# Protein content of density-gradient extracellular vesicle fractions from cytokine-stimulated human primary NK cells (rows 1–216 of 1732)

Natural killer (NK) cells were isolated from healthy donor blood and cultured for 48 hours in serum-free medium with IL-12, IL-15 and IL-18, cytokines that activate NK cells and boost their cytotoxic programme. Extracellular vesicles released into the medium were pelleted by ultracentrifugation and separated on an iodixanol density gradient. The three vesicle-rich fractions (5 to 7) are combined here. Earlier work showed that NK-cell vesicles carry cytolytic proteins such as perforin and granzymes, and the gradient was used to separate plasma-membrane-derived microvesicles from vesicles of intracellular origin.

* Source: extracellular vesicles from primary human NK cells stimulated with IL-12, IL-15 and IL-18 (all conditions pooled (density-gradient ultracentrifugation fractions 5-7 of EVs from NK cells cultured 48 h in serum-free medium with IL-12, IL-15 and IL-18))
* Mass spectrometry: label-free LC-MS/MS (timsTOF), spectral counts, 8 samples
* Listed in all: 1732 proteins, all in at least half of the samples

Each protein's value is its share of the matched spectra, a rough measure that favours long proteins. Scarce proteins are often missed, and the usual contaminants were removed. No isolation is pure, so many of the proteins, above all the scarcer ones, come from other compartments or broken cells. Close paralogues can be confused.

Myosin-9 (MYH9): 12000 ppm, usual location: cytoplasm and cytoskeleton; E3 ubiquitin-protein ligase RNF213 (RNF213): 12000 ppm, usual location: cytoplasm and cytosol; Talin-1 (TLN1): 7100 ppm, usual location: cell projection and ruffle membrane; Cytoplasmic dynein 1 heavy chain 1 (DYNC1H1): 7100 ppm, usual location: cytoplasm and cytoskeleton; Actin, cytoplasmic 1 (ACTB): 7000 ppm, usual location: cytoplasm and cytoskeleton; Filamin-A (FLNA): 6900 ppm, usual location: cytoplasm and cell cortex; Fatty acid synthase (FASN): 6700 ppm, usual location: cytoplasm and melanosome; Clathrin heavy chain 1 (CLTC): 6400 ppm, usual location: cytoplasmic vesicle membrane and membrane; Pyruvate kinase PKM (PKM): 5600 ppm, usual location: cytoplasm and nucleus; Tubulin beta chain (TUBB): 4900 ppm, usual location: cytoplasm and cytoskeleton; Elongation factor 2 (EEF2): 4800 ppm, usual location: cytoplasm and nucleus; Receptor-type tyrosine-protein phosphatase C (PTPRC): 4500 ppm, usual location: cell membrane and membrane raft; Annexin A6 (ANXA6): 4400 ppm, usual location: cytoplasm and melanosome; Major vault protein (MVP): 4200 ppm, usual location: cytoplasm and nucleus; Glyceraldehyde-3-phosphate dehydrogenase (GAPDH): 4000 ppm, usual location: cytoplasm and cytosol; Ras GTPase-activating-like protein IQGAP1 (IQGAP1): 3900 ppm, usual location: cell membrane and nucleus; Endoplasmic reticulum chaperone BiP (HSPA5): 3600 ppm, usual location: endoplasmic reticulum and melanosome; Tubulin alpha-1B chain (TUBA1B): 3500 ppm, usual location: cytoplasm and cytoskeleton.
Unconventional myosin-Ig (MYO1G): 3500 ppm, usual location: cell membrane and cell projection; Bifunctional glutamate/proline--tRNA ligase (EPRS1): 3500 ppm, usual location: cytoplasm and cytosol; DNA-dependent protein kinase catalytic subunit (PRKDC): 3400 ppm, usual location: nucleus and nucleolus; U5 small nuclear ribonucleoprotein 200 kDa helicase (SNRNP200): 3400 ppm, usual location: nucleus; Coatomer subunit alpha (COPA): 3200 ppm, usual location: cytoplasm and Golgi; Heat shock protein HSP 90-beta (HSP90AB1): 3100 ppm, usual location: cytoplasm and melanosome; Valine--tRNA ligase (VARS1): 3000 ppm; Heat shock cognate 71 kDa protein (HSPA8): 3000 ppm, usual location: cytoplasm and melanosome; Stalled ribosome sensor GCN1 (GCN1): 2900 ppm, usual location: cytoplasm; Dedicator of cytokinesis protein 10 (DOCK10): 2800 ppm, usual location: nucleus and cytoplasm; Annexin A2 (ANXA2): 2800 ppm, usual location: secreted and extracellular space; T-complex protein 1 subunit eta (CCT7): 2700 ppm, usual location: cytoplasm; Methionine--tRNA ligase, cytoplasmic (MARS1): 2700 ppm, usual location: cytoplasm and cytosol; Elongation factor 1-alpha 1 (EEF1A1): 2700 ppm, usual location: cytoplasm and nucleus; Sodium/potassium-transporting ATPase subunit alpha-1 (ATP1A1): 2700 ppm, usual location: cell membrane and basolateral cell membrane; Ras GTPase-activating-like protein IQGAP2 (IQGAP2): 2700 ppm; EH domain-containing protein 1 (EHD1): 2600 ppm, usual location: recycling endosome membrane and early endosome membrane; C-1-tetrahydrofolate synthase, cytoplasmic (MTHFD1): 2600 ppm, usual location: cytoplasm.
Ubiquitin-like modifier-activating enzyme 1 (UBA1): 2600 ppm, usual location: cytoplasm and mitochondrion; Moesin (MSN): 2600 ppm, usual location: cell membrane and cytoplasm; Integrin beta-2 (ITGB2): 2500 ppm, usual location: cell membrane and membrane raft; Alpha-enolase (ENO1): 2500 ppm, usual location: cytoplasm and cell membrane; T-complex protein 1 subunit beta (CCT2): 2500 ppm, usual location: cytoplasm; T-complex protein 1 subunit gamma (CCT3): 2500 ppm, usual location: cytoplasm; Vimentin (VIM): 2500 ppm, usual location: cytoplasm and cytoskeleton; Fermitin family homolog 3 (FERMT3): 2400 ppm, usual location: cell projection and podosome; Dipeptidyl peptidase 4 (DPP4): 2400 ppm, usual location: secreted and cell membrane; Coronin-1A (CORO1A): 2300 ppm, usual location: cytoplasm and cytoskeleton; Integrin alpha-L (ITGAL): 2300 ppm, usual location: cell membrane; X-ray repair cross-complementing protein 6 (XRCC6): 2300 ppm, usual location: nucleus and chromosome; Signal transducer and activator of transcription 1-alpha/beta (STAT1): 2300 ppm, usual location: cytoplasm and nucleus; 26S proteasome non-ATPase regulatory subunit 2 (PSMD2): 2300 ppm; Isoleucine--tRNA ligase, cytoplasmic (IARS1): 2300 ppm, usual location: cytoplasm and cytosol; Rho guanine nucleotide exchange factor 1 (ARHGEF1): 2200 ppm, usual location: cytoplasm and membrane; ATP-dependent RNA helicase DDX3X (DDX3X): 2200 ppm, usual location: cell membrane and nucleus; Eukaryotic initiation factor 4A-I (EIF4A1): 2200 ppm, usual location: cytoplasm and perinuclear region.
Coatomer subunit beta (COPB1): 2200 ppm, usual location: cytoplasm and Golgi; Deoxynucleoside triphosphate triphosphohydrolase SAMHD1 (SAMHD1): 2200 ppm, usual location: nucleus and chromosome; Plasma membrane calcium-transporting ATPase 4 (ATP2B4): 2100 ppm, seen in 7 of 8, usual location: cell membrane and cell projection; Annexin A1 (ANXA1): 2100 ppm, usual location: nucleus and cytoplasm; Dedicator of cytokinesis protein 8 (DOCK8): 2100 ppm, usual location: cytoplasm and cell membrane; Guanine nucleotide-binding protein G(i) subunit alpha-2 (GNAI2): 2100 ppm, usual location: cytoplasm and cytoskeleton; Plasma protease C1 inhibitor (SERPING1): 2000 ppm, usual location: secreted; Actin-related protein 3 (ACTR3): 2000 ppm, usual location: cytoplasm and cytoskeleton; T-complex protein 1 subunit epsilon (CCT5): 2000 ppm, usual location: cytoplasm and cytoskeleton; WD repeat-containing protein 1 (WDR1): 2000 ppm, usual location: cytoplasm and cytoskeleton; Coatomer subunit gamma-1 (COPG1): 2000 ppm, usual location: cytoplasm and Golgi; Extended synaptotagmin-1 (ESYT1): 2000 ppm, usual location: endoplasmic reticulum and cell membrane; Tyrosine-protein kinase Lck (LCK): 2000 ppm, usual location: cell membrane and cytoplasm; DNA replication licensing factor MCM2 (MCM2): 2000 ppm, usual location: nucleus and chromosome; Plastin-2 (LCP1): 2000 ppm, usual location: cytoplasm and cytoskeleton; Serine/threonine-protein phosphatase PP1-alpha catalytic subunit (PPP1CA): 2000 ppm, usual location: cytoplasm and nucleus; 26S proteasome regulatory subunit 6B (PSMC4): 2000 ppm, usual location: cytoplasm and nucleus; ATP-dependent RNA helicase A (DHX9): 1900 ppm, usual location: nucleus and nucleoplasm.
T-complex protein 1 subunit alpha (TCP1): 1900 ppm, usual location: cytoplasm and cytosol; Chloride intracellular channel protein 1 (CLIC1): 1900 ppm, usual location: nucleus and cytoplasm; Protein disulfide-isomerase A3 (PDIA3): 1900 ppm, usual location: endoplasmic reticulum and melanosome; Transitional endoplasmic reticulum ATPase (VCP): 1900 ppm, usual location: cytoplasm and cytosol; DNA replication licensing factor MCM3 (MCM3): 1800 ppm, usual location: nucleus and chromosome; Phosphatidylinositol-glycan-specific phospholipase D (GPLD1): 1800 ppm, usual location: secreted; Alpha-N-acetylglucosaminidase (NAGLU): 1800 ppm, usual location: lysosome; RAS protein activator like-3 (RASAL3): 1800 ppm, usual location: cytoplasm and cell cortex; Attractin (ATRN): 1800 ppm, usual location: cell membrane and secreted; ATP-citrate synthase (ACLY): 1800 ppm, usual location: cytoplasm and cytosol; Multifunctional protein CAD (CAD): 1800 ppm, usual location: cytoplasm and nucleus; Phosphoglycerate kinase 1 (PGK1): 1800 ppm, usual location: cytoplasm and cytosol; Alpha-1-acid glycoprotein 2 (ORM2): 1700 ppm, usual location: secreted; Dynamin-2 (DNM2): 1700 ppm, usual location: cytoplasm and cytoskeleton; Cullin-associated NEDD8-dissociated protein 1 (CAND1): 1700 ppm, usual location: cytoplasm and nucleus; 26S proteasome regulatory subunit 7 (PSMC2): 1700 ppm, usual location: cytoplasm; Staphylococcal nuclease domain-containing protein 1 (SND1): 1700 ppm, usual location: cytoplasm and nucleus; Small ribosomal subunit protein RACK1 (RACK1): 1700 ppm, usual location: cell membrane and cytoplasm.
Unconventional myosin-If (MYO1F): 1700 ppm; Heterogeneous nuclear ribonucleoprotein U (HNRNPU): 1700 ppm, usual location: nucleus and chromosome; Endoplasmin (HSP90B1): 1700 ppm, usual location: endoplasmic reticulum and sarcoplasmic reticulum lumen; Leucine--tRNA ligase, cytoplasmic (LARS1): 1700 ppm, usual location: cytoplasm; Monocyte differentiation antigen CD14 (CD14): 1700 ppm, usual location: cell membrane and secreted; HLA class I histocompatibility antigen, B alpha chain (HLA-B): 1700 ppm, usual location: cell membrane and endoplasmic reticulum; Cytoplasmic FMR1-interacting protein 2 (CYFIP2): 1700 ppm, usual location: cytoplasm and nucleus; Protein flightless-1 homolog (FLII): 1700 ppm, usual location: nucleus and cytoplasm; Coronin-7 (CORO7): 1700 ppm, usual location: Golgi and cytoplasmic vesicle; Actin-related protein 2 (ACTR2): 1700 ppm, usual location: cytoplasm and cytoskeleton; ATP-dependent 6-phosphofructokinase, platelet type (PFKP): 1700 ppm, usual location: cytoplasm; Adhesion G protein-coupled receptor E5 (ADGRE5): 1700 ppm, usual location: cell membrane and secreted; Serine--tRNA ligase, cytoplasmic (SARS1): 1600 ppm, usual location: cytoplasm and nucleus; 116 kDa U5 small nuclear ribonucleoprotein component (EFTUD2): 1600 ppm, usual location: nucleus; Integrin alpha-4 (ITGA4): 1600 ppm, seen in 7 of 8, usual location: membrane; T-complex protein 1 subunit delta (CCT4): 1600 ppm, usual location: cytoplasm and melanosome; Complement C1r subcomponent-like protein (C1RL): 1600 ppm, usual location: secreted; Protein diaphanous homolog 1 (DIAPH1): 1600 ppm, usual location: cell membrane and cell projection.
T-complex protein 1 subunit zeta (CCT6A): 1600 ppm, usual location: cytoplasm; DNA replication licensing factor MCM4 (MCM4): 1600 ppm, usual location: nucleus and chromosome; Aminopeptidase N (ANPEP): 1600 ppm, seen in 6 of 8, usual location: cell membrane; Kinesin-1 heavy chain (KIF5B): 1600 ppm, usual location: cytoplasm and cytoskeleton; Plectin (PLEC): 1600 ppm, seen in 7 of 8, usual location: cytoplasm and cytoskeleton; Guanylate-binding protein 5 (GBP5): 1600 ppm, usual location: cytoplasmic vesicle membrane and Golgi; Large ribosomal subunit protein uL4 (RPL4): 1600 ppm, usual location: cytoplasm; 26S proteasome regulatory subunit 8 (PSMC5): 1600 ppm, usual location: cytoplasm and nucleus; ATP synthase F(1) complex subunit beta, mitochondrial (ATP5F1B): 1600 ppm, usual location: mitochondrion; Eukaryotic translation initiation factor 3 subunit A (EIF3A): 1600 ppm, usual location: cytoplasm; Protein disulfide-isomerase (P4HB): 1600 ppm, usual location: endoplasmic reticulum and melanosome; Histone H4 (H4C1): 1600 ppm, usual location: nucleus and chromosome; Eukaryotic initiation factor 4A-III (EIF4A3): 1600 ppm, usual location: nucleus and cytoplasm; Amino acid transporter heavy chain SLC3A2 (SLC3A2): 1600 ppm, usual location: apical cell membrane and cell membrane; 26S proteasome regulatory subunit 6A (PSMC3): 1500 ppm, usual location: cytoplasm and nucleus; Bifunctional purine biosynthesis protein ATIC (ATIC): 1500 ppm, usual location: cytoplasm and cytosol; Nucleolar RNA helicase 2 (DDX21): 1500 ppm, usual location: nucleus and nucleolus; Alpha-1-antichymotrypsin (SERPINA3): 1500 ppm, usual location: secreted.
Large ribosomal subunit protein uL10 (RPLP0): 1500 ppm, usual location: nucleus and cytoplasm; Heterogeneous nuclear ribonucleoprotein H (HNRNPH1): 1500 ppm, usual location: nucleus and nucleoplasm; Heterogeneous nuclear ribonucleoprotein K (HNRNPK): 1500 ppm, usual location: cytoplasm and nucleus; Pre-mRNA-processing-splicing factor 8 (PRPF8): 1500 ppm, usual location: nucleus; Xaa-Pro dipeptidase (PEPD): 1500 ppm; Arginine--tRNA ligase, cytoplasmic (RARS1): 1500 ppm, usual location: cytoplasm and cytosol; Glucose-6-phosphate 1-dehydrogenase (G6PD): 1500 ppm, usual location: cytoplasm and cytosol; Fructose-bisphosphate aldolase A (ALDOA): 1500 ppm, usual location: cytoplasm and myofibril; Probable ATP-dependent RNA helicase DDX17 (DDX17): 1500 ppm, usual location: nucleus and nucleolus; Sex hormone-binding globulin (SHBG): 1500 ppm, seen in 7 of 8, usual location: secreted; Serine/threonine-protein phosphatase 2A 65 kDa regulatory subunit A alpha isoform (PPP2R1A): 1400 ppm, usual location: cytoplasm and nucleus; T-complex protein 1 subunit theta (CCT8): 1400 ppm, usual location: cytoplasm and cytoskeleton; Formin-like protein 1 (FMNL1): 1400 ppm, usual location: cytoplasm and cell membrane; Importin subunit beta-1 (KPNB1): 1400 ppm, usual location: cytoplasm and nucleus; DNA replication licensing factor MCM7 (MCM7): 1400 ppm, usual location: nucleus and chromosome; Histone H2B type 1-J (H2BC11): 1400 ppm, usual location: nucleus and chromosome; Lumican (LUM): 1400 ppm, usual location: secreted and extracellular space; Carboxypeptidase N subunit 2 (CPN2): 1400 ppm, usual location: secreted.
Beta-Ala-His dipeptidase (CNDP1): 1400 ppm, seen in 6 of 8, usual location: secreted; Leucine-rich alpha-2-glycoprotein (LRG1): 1400 ppm, usual location: secreted; Heterogeneous nuclear ribonucleoprotein M (HNRNPM): 1400 ppm, usual location: nucleus and nucleolus; Peptidyl-prolyl cis-trans isomerase A (PPIA): 1400 ppm, usual location: cytoplasm and secreted; Tryptophan--tRNA ligase, cytoplasmic (WARS1): 1400 ppm, usual location: cytoplasm; Large ribosomal subunit protein eL6 (RPL6): 1300 ppm, usual location: cytoplasm and cytosol; Cofilin-1 (CFL1): 1300 ppm, usual location: nucleus and cytoplasm; Arf-GAP with coiled-coil, ANK repeat and PH domain-containing protein 1 (ACAP1): 1300 ppm, usual location: recycling endosome membrane; HLA class II histocompatibility antigen, DR alpha chain (HLA-DRA): 1300 ppm, usual location: cell membrane and endoplasmic reticulum; Regulator of nonsense transcripts 1 (UPF1): 1300 ppm, usual location: cytoplasm and p-body; Corticosteroid-binding globulin (SERPINA6): 1300 ppm, usual location: secreted; Elongation factor 1-gamma (EEF1G): 1300 ppm; Myosin regulatory light chain 12B (MYL12B): 1300 ppm; Small ribosomal subunit protein uS2 (RPSA): 1300 ppm, usual location: cell membrane and cytoplasm; Biotinidase (BTD): 1300 ppm, usual location: secreted and extracellular space; Protein Niban 1 (NIBAN1): 1300 ppm, usual location: cytoplasm and membrane; E3 ubiquitin-protein ligase UBR4 (UBR4): 1300 ppm, usual location: cytoplasm and cytoskeleton; 26S proteasome non-ATPase regulatory subunit 3 (PSMD3): 1300 ppm.
Integrin alpha-M (ITGAM): 1300 ppm, seen in 7 of 8, usual location: cell membrane and membrane raft; Alpha-actinin-4 (ACTN4): 1300 ppm, seen in 7 of 8, usual location: nucleus and cytoplasm; Heat shock protein HSP 90-alpha (HSP90AA1): 1300 ppm, usual location: nucleus and cytoplasm; Myosin light polypeptide 6 (MYL6): 1300 ppm; Alanine--tRNA ligase, cytoplasmic (AARS1): 1300 ppm, usual location: cytoplasm and nucleus; Polyadenylate-binding protein 1 (PABPC1): 1200 ppm, usual location: cytoplasm and stress granule; 26S proteasome regulatory subunit 4 (PSMC1): 1200 ppm, usual location: cytoplasm and nucleus; Ras-related protein Rab-7a (RAB7A): 1200 ppm, usual location: cytoplasmic vesicle and phagosome membrane; Exportin-1 (XPO1): 1200 ppm, usual location: cytoplasm and nucleus; Splicing factor 3B subunit 1 (SF3B1): 1200 ppm, usual location: nucleus; Core histone macro-H2A.1 (MACROH2A1): 1200 ppm, usual location: nucleus and chromosome; ADP-ribosyl cyclase/cyclic ADP-ribose hydrolase 1 (CD38): 1200 ppm, seen in 7 of 8, usual location: cell surface and membrane; Zinc finger CCCH-type antiviral protein 1 (ZC3HAV1): 1200 ppm, usual location: cytoplasm and nucleus; GMP synthase [glutamine-hydrolyzing] (GMPS): 1200 ppm, usual location: cytoplasm and cytosol; DNA replication licensing factor MCM5 (MCM5): 1200 ppm, usual location: nucleus and chromosome; Integrin beta-7 (ITGB7): 1200 ppm, seen in 7 of 8, usual location: cell membrane; Coatomer subunit beta' (COPB2): 1200 ppm, usual location: cytoplasm and cytosol; Inosine-5'-monophosphate dehydrogenase 2 (IMPDH2): 1200 ppm, usual location: cytoplasm and nucleus.
Receptor-type tyrosine-protein phosphatase eta (PTPRJ): 1200 ppm, usual location: cell membrane and cell projection; Tropomyosin alpha-4 chain (TPM4): 1200 ppm, usual location: cytoplasm and cytoskeleton; Annexin A5 (ANXA5): 1200 ppm; Ribonuclease inhibitor (RNH1): 1200 ppm, usual location: cytoplasm and nucleus; Pantetheinase (VNN1): 1200 ppm, seen in 6 of 8, usual location: cell membrane; Histone H1.2 (H1-2): 1200 ppm, usual location: nucleus and chromosome; Heat shock 70 kDa protein 1A (HSPA1A): 1200 ppm, usual location: cytoplasm and nucleus; Dedicator of cytokinesis protein 2 (DOCK2): 1200 ppm, seen in 7 of 8, usual location: endomembrane system and cytoplasm; Sulfhydryl oxidase 1 (QSOX1): 1200 ppm, seen in 6 of 8, usual location: Golgi and secreted; Phosphoglycerate mutase 1 (PGAM1): 1100 ppm; Nck-associated protein 1-like (NCKAP1L): 1100 ppm, seen in 7 of 8, usual location: cell membrane and cytoplasm; Exportin-2 (CSE1L): 1100 ppm, usual location: cytoplasm and nucleus; Calreticulin (CALR): 1100 ppm, usual location: endoplasmic reticulum and cytoplasm; Neutral amino acid transporter B(0) (SLC1A5): 1100 ppm, usual location: cell membrane and melanosome; Integrin beta-1 (ITGB1): 1100 ppm, usual location: cell membrane and cell projection; Guanine nucleotide-binding protein G(I)/G(S)/G(T) subunit beta-1 (GNB1): 1100 ppm; Threonine--tRNA ligase 1, cytoplasmic (TARS1): 1100 ppm, usual location: cytoplasm; Programmed cell death 6-interacting protein (PDCD6IP): 1100 ppm, usual location: cytoplasm and cytosol.
Heat shock protein 105 kDa (HSPH1): 1100 ppm, usual location: cytoplasm; X-ray repair cross-complementing protein 5 (XRCC5): 1100 ppm, usual location: nucleus and nucleolus; Bifunctional phosphoribosylaminoimidazole carboxylase/phosphoribosylaminoimidazole succinocarboxamide synthetase (PAICS): 1100 ppm; Large ribosomal subunit protein P2 (RPLP2): 1100 ppm; Phosphatidylcholine-sterol acyltransferase (LCAT): 1100 ppm, usual location: secreted; Cholinesterase (BCHE): 1100 ppm, seen in 5 of 8, usual location: secreted; 26S proteasome non-ATPase regulatory subunit 13 (PSMD13): 1100 ppm; Alpha-centractin (ACTR1A): 1100 ppm, usual location: cytoplasm and cytoskeleton; Heterogeneous nuclear ribonucleoprotein Q (SYNCRIP): 1100 ppm, usual location: cytoplasm and microsome; Small ribosomal subunit protein eS4, X isoform (RPS4X): 1100 ppm, usual location: cytoplasm and nucleus; Aspartate--tRNA ligase, cytoplasmic (DARS1): 1100 ppm, usual location: cytoplasm and cytosol; Gamma-glutamyl hydrolase (GGH): 1100 ppm, usual location: secreted and extracellular space; 60 kDa heat shock protein, mitochondrial (HSPD1): 1100 ppm, seen in 7 of 8, usual location: mitochondrion; Glycine--tRNA ligase (GARS1): 1100 ppm, usual location: cytoplasm and cell projection; Transferrin receptor protein 1 (TFRC): 1100 ppm, usual location: cell membrane and melanosome; Guanine nucleotide-binding protein G(I)/G(S)/G(T) subunit beta-2 (GNB2): 1100 ppm, usual location: cytoplasm and perinuclear region; Neutral alpha-glucosidase AB (GANAB): 1100 ppm, seen in 7 of 8, usual location: endoplasmic reticulum and Golgi; F-actin-capping protein subunit alpha-1 (CAPZA1): 1100 ppm, usual location: cytoplasm and cytoskeleton.

Cytoskeletal and trafficking proteins lead the ranking, including non-muscle myosin-9, talin-1, filamin-A, actin, moesin and clathrin heavy chain. Leukocyte-specific membrane and signalling proteins such as CD45 (PTPRC), integrin beta-2, kindlin-3, myosin-Ig, DOCK10 and coronin-1A also rank high, as expected for vesicles shed by immune cells. Values are each protein's share of the total spectral counts, not absolute amounts, and spectral counts favour very large proteins such as RNF213, dynein heavy chain and fatty acid synthase. The replicates are not independent individuals: they are gradient fractions from only three donors, each donor contributing several fractions.